SAUSA300_0174 Uncharacterized protein, Staphylococcus aureus

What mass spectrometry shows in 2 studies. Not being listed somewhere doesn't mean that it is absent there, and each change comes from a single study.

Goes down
- Staphylococcus aureus USA300 LAC wild-type cells grown in TSB; 500 µM 2,2-dipyridyl (6 h) vs untreated: 1.8× (n=3)
- cells of Staphylococcus aureus USA300 LAC grown in TSB; 6 h vs 3 h of growth: 1.9× (n=4)
- cells of Staphylococcus aureus USA300 LAC grown in TSB; 16 h vs 3 h of growth: 5.1× (n=4)